**Protein content of pooled human blood plasma without vesicle isolation (rows 1–159 of 636)**

Blood from healthy donors was collected into EDTA tubes, spun to obtain plasma, pooled and frozen. Here the plasma was digested and analysed directly, with no extracellular vesicle enrichment. It serves as the reference against which vesicle isolation methods are judged by how far they enrich vesicle markers and deplete soluble plasma proteins.

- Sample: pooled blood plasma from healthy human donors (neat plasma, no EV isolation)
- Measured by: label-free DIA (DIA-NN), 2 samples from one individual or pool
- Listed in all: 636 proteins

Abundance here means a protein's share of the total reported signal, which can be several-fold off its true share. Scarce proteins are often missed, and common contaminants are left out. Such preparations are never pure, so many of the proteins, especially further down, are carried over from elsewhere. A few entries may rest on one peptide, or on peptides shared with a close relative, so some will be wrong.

| rank | gene | description | abundance (%) | known location |
| --- | --- | --- | --- | --- |
| 1 | APOB | Apolipoprotein B-100 | 36 | cytoplasm and secreted |
| 2 | ALB | Albumin | 25 | secreted |
| 3 | APOA1 | Apolipoprotein A-I | 5.2 | secreted |
| 4 | IGHG2/IGHG1 | Immunoglobulin heavy constant gamma 2 | 4.8 | secreted and cell membrane |
| 5 | IGHG3 | Immunoglobulin heavy constant gamma 3 | 1.4 | secreted and cell membrane |
| 6 | SERPINA1 | Alpha-1-antitrypsin | 1.3 | secreted and endoplasmic reticulum |
| 7 | FGB | Fibrinogen beta chain | 0.92 | secreted |
| 8 | TF | Serotransferrin | 0.73 | secreted |
| 9 | HPX | Hemopexin | 0.67 | secreted |
| 10 | A2M | Alpha-2-macroglobulin | 0.66 | secreted |
| 11 | ORM1 | Alpha-1-acid glycoprotein 1 | 0.64 | secreted |
| 12 | HP | Haptoglobin | 0.64 | secreted |
| 13 | SELENBP1 | Methanethiol oxidase | 0.53 | nucleus and cytoplasm |
| 14 | IGHA1 | Immunoglobulin heavy constant alpha 1 | 0.52 | secreted and cell membrane |
| 15 | IGHM | Immunoglobulin heavy constant mu | 0.49 | secreted and cell membrane |
| 16 | IGKC | Immunoglobulin kappa constant | 0.47 | secreted and cell membrane |
| 17 | TTR | Transthyretin | 0.41 | secreted and cytoplasm |
| 18 | FGG | Fibrinogen gamma chain | 0.4 | secreted |
| 19 | APOC3 | Apolipoprotein C-III | 0.37 | secreted |
| 20 | HBB/HBD | Hemoglobin subunit beta | 0.36 |  |
| 21 | C4A/C4B | Complement C4-A | 0.29 | secreted and synapse |
| 22 | APOA2 | Apolipoprotein A-II | 0.28 | secreted |
| 23 | HBA1 | Hemoglobin subunit alpha | 0.27 |  |
| 24 | IGLC6/IGLC2/IGLL5/… | Immunoglobulin lambda constant 6 | 0.26 | secreted and cell membrane |
| 25 | C3 | Complement C3 | 0.26 | secreted and cell surface |
| 26 | SERPING1 | Plasma protease C1 inhibitor | 0.26 | secreted |
| 27 | A1BG | Alpha-1B-glycoprotein | 0.25 | secreted |
| 28 | SERPINA3 | Alpha-1-antichymotrypsin | 0.24 | secreted |
| 29 | VTN | Vitronectin | 0.23 | secreted and extracellular space |
| 30 | GC | Vitamin D-binding protein | 0.22 | secreted |
| 31 | IGHG4 | Immunoglobulin heavy constant gamma 4 | 0.21 | secreted and cell membrane |
| 32 | FGA | Fibrinogen alpha chain | 0.18 | secreted |
| 33 | ORM2 | Alpha-1-acid glycoprotein 2 | 0.18 | secreted |
| 34 | CP | Ceruloplasmin | 0.17 | secreted |
| 35 | CLU | Clusterin | 0.17 | secreted and cytoplasm |
| 36 | IGKV3-7/IGKV3D-7/IGKV3-15 | Probable non-functional immunoglobulin kappa variable 3-7 | 0.16 | secreted and cell membrane |
| 37 | IGLC3 | Immunoglobulin lambda constant 3 | 0.16 | secreted and cell membrane |
| 38 | SERPINC1 | Antithrombin-III | 0.16 | secreted and extracellular space |
| 39 | ITIH2 | Inter-alpha-trypsin inhibitor heavy chain H2 | 0.15 | secreted |
| 40 | SPARC | SPARC | 0.15 | secreted and extracellular space |
| 41 | APOE | Apolipoprotein E | 0.14 | secreted and extracellular space |
| 42 | KNG1 | Kininogen-1 | 0.14 | secreted and extracellular space |
| 43 | ROBO4 | Roundabout homolog 4 | 0.13 |  |
| 44 | IGKV3-20 | Immunoglobulin kappa variable 3-20 | 0.13 | secreted and cell membrane |
| 45 | IGHV3-30-3/IGHV3-74/IGHV3-33/… | Immunoglobulin heavy variable 3-30-3 | 0.12 | secreted and cell membrane |
| 46 | IGKV3D-11/IGKV3-11 | Immunoglobulin kappa variable 3D-11 | 0.11 | secreted and cell membrane |
| 47 | CD5L | CD5 antigen-like | 0.1 | secreted and cytoplasm |
| 48 | WDR97 | WD repeat-containing protein 97 | 0.1 |  |
| 49 | AFM | Afamin | 0.1 | secreted |
| 50 | APOD | Apolipoprotein D | 0.097 | secreted |
| 51 | CFH | Complement factor H | 0.096 | secreted |
| 52 | C4BPA | C4b-binding protein alpha chain | 0.089 | secreted |
| 53 | AZGP1 | Zinc-alpha-2-glycoprotein | 0.088 | secreted |
| 54 | HEG1 | Protein HEG homolog 1 | 0.086 | cell membrane and cell junction |
| 55 | PDIA6 | Protein disulfide-isomerase A6 | 0.086 | endoplasmic reticulum and cell membrane |
| 56 | IGHV3OR16-9 | Immunoglobulin heavy variable 3/OR16-9 (non-functional) | 0.085 |  |
| 57 | CTBS | Di-N-acetylchitobiase | 0.085 | lysosome |
| 58 | FUCA1 | Tissue alpha-L-fucosidase | 0.08 | lysosome |
| 59 | FN1 | Fibronectin | 0.079 | secreted and extracellular space |
| 60 | ITIH4 | Inter-alpha-trypsin inhibitor heavy chain H4 | 0.079 | secreted |
| 61 | AMBP | Protein AMBP | 0.075 | secreted and endoplasmic reticulum |
| 62 | CNTN4 | Contactin-4 | 0.074 | cell membrane and secreted |
| 63 | MED23 | Mediator of RNA polymerase II transcription subunit 23 | 0.074 | nucleus |
| 64 | ARHGDIA | Rho GDP-dissociation inhibitor 1 | 0.074 | cytoplasm |
| 65 | IGHV6-1 | Immunoglobulin heavy variable 6-1 | 0.071 | secreted and cell membrane |
| 66 | SVEP1 | Sushi, von Willebrand factor type A, EGF and pentraxin domain-containing protein 1 | 0.07 | secreted and nucleus |
| 67 | AHSG | Alpha-2-HS-glycoprotein | 0.07 | secreted |
| 68 | PTPRS | Receptor-type tyrosine-protein phosphatase S | 0.07 | cell membrane and cell projection |
| 69 | IGHV3-72 | Immunoglobulin heavy variable 3-72 | 0.069 | secreted and cell membrane |
| 70 | ENPP2 | Autotaxin | 0.069 | secreted |
| 71 | ALCAM | CD166 antigen | 0.069 | cell membrane and cell projection |
| 72 | IGHV1-2/IGHV1-18 | Immunoglobulin heavy variable 1-2 | 0.067 | secreted and cell membrane |
| 73 | F2 | Prothrombin | 0.066 | secreted and extracellular space |
| 74 | CLTCL1/CLTC | Clathrin heavy chain 2 | 0.066 | cytoplasmic vesicle membrane and membrane |
| 75 | HRG | Histidine-rich glycoprotein | 0.061 | secreted |
| 76 | ARF5/ARF4 | ADP-ribosylation factor 5 | 0.06 | Golgi and cytoplasm |
| 77 | IGHV3-7 | Immunoglobulin heavy variable 3-7 | 0.06 | secreted and cell membrane |
| 78 | IGHA2 | Immunoglobulin heavy constant alpha 2 | 0.06 | secreted and cell membrane |
| 79 | IGFBP4 | Insulin-like growth factor-binding protein 4 | 0.06 | secreted |
| 80 | L1CAM | Neural cell adhesion molecule L1 | 0.058 | cell membrane and cell projection |
| 81 | IGHV3-9/IGHV3-43D | Immunoglobulin heavy variable 3-9 | 0.056 | secreted and cell membrane |
| 82 | AGT | Angiotensinogen | 0.055 | secreted |
| 83 | CFB | Complement factor B | 0.053 | secreted and cell surface |
| 84 | PLG | Plasminogen | 0.052 | secreted |
| 85 | LRG1 | Leucine-rich alpha-2-glycoprotein | 0.052 | secreted |
| 86 | ACTBL2 | Beta-actin-like protein 2 | 0.051 | cytoplasm and cytoskeleton |
| 87 | GSN | Gelsolin | 0.049 | cytoplasm and cytoskeleton |
| 88 | C9 | Complement component C9 | 0.046 | secreted and target cell membrane |
| 89 | PROS1 | Vitamin K-dependent protein S | 0.045 | secreted |
| 90 | PRKCSH | Glucosidase 2 subunit beta | 0.045 | endoplasmic reticulum |
| 91 | PVR | Poliovirus receptor | 0.044 | cell membrane and secreted |
| 92 | ITIH1 | Inter-alpha-trypsin inhibitor heavy chain H1 | 0.044 | secreted |
| 93 | SERPINF2 | Alpha-2-antiplasmin | 0.042 | secreted |
| 94 | ICAM3 | Intercellular adhesion molecule 3 | 0.042 | membrane |
| 95 | PON1 | Serum paraoxonase/arylesterase 1 | 0.041 | secreted and extracellular space |
| 96 | PZP | Pregnancy zone protein | 0.041 | secreted |
| 97 | IGHV5-10-1 | Immunoglobulin heavy variable 5-10-1 | 0.04 | secreted and cell membrane |
| 98 | IGLV3-21 | Immunoglobulin lambda variable 3-21 | 0.038 | secreted and cell membrane |
| 99 | APOA4 | Apolipoprotein A-IV | 0.037 | secreted |
| 100 | SAA4 | Serum amyloid A-4 protein | 0.037 | secreted |
| 101 | IL6ST | Interleukin-6 receptor subunit beta | 0.036 | cell membrane and secreted |
| 102 | IGLV2-14 | Immunoglobulin lambda variable 2-14 | 0.036 | secreted and cell membrane |
| 103 | NCAM2 | Neural cell adhesion molecule 2 | 0.036 | cell membrane |
| 104 | ICAM1 | Intercellular adhesion molecule 1 | 0.036 | membrane |
| 105 | SUMO4/SUMO2/SUMO3 | Small ubiquitin-related modifier 4 | 0.036 |  |
| 106 | ANXA6 | Annexin A6 | 0.036 | cytoplasm and melanosome |
| 107 | IGKV2D-29/IGKV2-29 | Immunoglobulin kappa variable 2D-29 | 0.036 | secreted and cell membrane |
| 108 | POTEE/POTEF/POTEI/… | POTE ankyrin domain family member E | 0.036 |  |
| 109 | SRA1 | Steroid receptor RNA activator 1 | 0.035 | nucleus and cytoplasm |
| 110 | RBP4 | Retinol-binding protein 4 | 0.034 | secreted |
| 111 | B3GNT2 | N-acetyllactosaminide beta-1,3-N-acetylglucosaminyltransferase 2 | 0.033 | Golgi |
| 112 | EIF5A2/EIF5A/EIF5AL1 | Eukaryotic translation initiation factor 5A-2 | 0.033 | cytoplasm and nucleus |
| 113 | SERPIND1 | Heparin cofactor 2 | 0.032 |  |
| 114 | ADGRG6 | Adhesion G-protein coupled receptor G6 | 0.032 | cell membrane |
| 115 | NECTIN1 | Nectin-1 | 0.032 | cell membrane and cell junction |
| 116 | GSS | Glutathione synthetase | 0.032 |  |
| 117 | IGHV1OR15-1 | Immunoglobulin heavy variable 1/OR15-1 (non-functional) | 0.032 |  |
| 118 | CLSTN1 | Calsyntenin-1 | 0.032 | postsynaptic cell membrane and endoplasmic reticulum |
| 119 | PPBP | Platelet basic protein | 0.031 | secreted |
| 120 | PGLYRP2 | N-acetylmuramoyl-L-alanine amidase | 0.031 | secreted and membrane |
| 121 | IGKV2-30 | Immunoglobulin kappa variable 2-30 | 0.03 | secreted and cell membrane |
| 122 | TALDO1 | Transaldolase | 0.03 | nucleus and cytoplasm |
| 123 | CHL1 | Neural cell adhesion molecule L1-like protein | 0.03 | cell membrane and secreted |
| 124 | ARPC5 | Actin-related protein 2/3 complex subunit 5 | 0.029 | cytoplasm and cytoskeleton |
| 125 | C7 | Complement component C7 | 0.029 | secreted and target cell membrane |
| 126 | APOM | Apolipoprotein M | 0.028 | secreted |
| 127 | LUM | Lumican | 0.028 | secreted and extracellular space |
| 128 | PTPRF | Receptor-type tyrosine-protein phosphatase F | 0.028 | membrane |
| 129 | C1QC | Complement C1q subcomponent subunit C | 0.027 | secreted and cell surface |
| 130 | IGLV1-47 | Immunoglobulin lambda variable 1-47 | 0.027 | secreted and cell membrane |
| 131 | ERAP1 | Endoplasmic reticulum aminopeptidase 1 | 0.027 | endoplasmic reticulum |
| 132 | CTSZ | Cathepsin Z | 0.027 | lysosome |
| 133 | ACTA2/ACTG1/ACTB/… | Actin, aortic smooth muscle | 0.027 | cytoplasm and cytoskeleton |
| 134 | IGHV4-38-2/IGHV4-39/IGHV4-30-4/… | Immunoglobulin heavy variable 4-38-2 | 0.027 | secreted and cell membrane |
| 135 | EXTL2 | Exostosin-like 2 | 0.027 | endoplasmic reticulum and secreted |
| 136 | NRP2 | Neuropilin-2 | 0.027 | membrane and secreted |
| 137 | C8A | Complement component C8 alpha chain | 0.027 | secreted and target cell membrane |
| 138 | IGHV2-26 | Immunoglobulin heavy variable 2-26 | 0.026 | secreted and cell membrane |
| 139 | IGHV1-8/IGHV1-69D/IGHV1-69/… | Immunoglobulin heavy variable 1-8 | 0.026 | secreted and cell membrane |
| 140 | APCS | Serum amyloid P-component | 0.026 | secreted |
| 141 | UGT8 | 2-hydroxyacylsphingosine 1-beta-galactosyltransferase | 0.025 | membrane and endoplasmic reticulum |
| 142 | IGKV2-28/IGKV2D-28 | Immunoglobulin kappa variable 2-28 | 0.024 | secreted and cell membrane |
| 143 | SEMA4B | Semaphorin-4B | 0.024 | membrane |
| 144 | JCHAIN | Immunoglobulin J chain | 0.023 | secreted |
| 145 | C5 | Complement C5 | 0.023 | secreted and target cell membrane |
| 146 | C1QB | Complement C1q subcomponent subunit B | 0.023 | secreted and cell surface |
| 147 | IGLV2-8 | Immunoglobulin lambda variable 2-8 | 0.023 | secreted and cell membrane |
| 148 | UMOD | Uromodulin | 0.023 | apical cell membrane and basolateral cell membrane |
| 149 | IGKV3D-20 | Immunoglobulin kappa variable 3D-20 | 0.022 | secreted and cell membrane |
| 150 | GOLM1 | Golgi membrane protein 1 | 0.022 | Golgi |
| 151 | PKHD1L1 | Fibrocystin-L | 0.022 | membrane and cell projection |
| 152 | SERPINA4 | Kallistatin | 0.022 | secreted |
| 153 | IGKV1D-33/IGKV1-33 | Immunoglobulin kappa variable 1D-33 | 0.022 | secreted and cell membrane |
| 154 | SPARCL1 | SPARC-like protein 1 | 0.022 | secreted and extracellular space |
| 155 | DPP4 | Dipeptidyl peptidase 4 | 0.022 | secreted and cell membrane |
| 156 | IGLV7-46 | Immunoglobulin lambda variable 7-46 | 0.022 | secreted and cell membrane |
| 157 | IGHV2-70/IGHV2-70D | Immunoglobulin heavy variable 2-70 | 0.021 | secreted and cell membrane |
| 158 | APOC1 | Apolipoprotein C-I | 0.021 | secreted |
| 159 | PLXNB1 | Plexin-B1 | 0.021 | cell membrane and secreted |

Apolipoprotein B-100 and albumin lead the list, followed by apolipoprotein A-I, immunoglobulins, alpha-1-antitrypsin, fibrinogen, transferrin and other classic plasma proteins. Apolipoprotein B-100 ranks above albumin, possibly because this very large protein yields many peptides. Hemoglobin chains appear at low levels, as expected from some red-cell lysis. The replicates are repeat measurements of one pooled sample.